## PA14_49540 (ATP-grasp domain-containing protein), Pseudomonas aeruginosa

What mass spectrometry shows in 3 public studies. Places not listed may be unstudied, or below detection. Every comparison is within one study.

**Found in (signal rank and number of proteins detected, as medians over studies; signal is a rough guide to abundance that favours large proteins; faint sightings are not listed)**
  cultured cells [no. 1800 of 3600 (2 studies, 1300 to 2400)]

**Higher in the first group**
  6 h vs 1 h of growth [Pseudomonas aeruginosa PA14 liquid cultures]: 1.5× (n=4)
  10 h vs 1 h of growth [Pseudomonas aeruginosa PA14 liquid cultures]: 1.9× (n=4)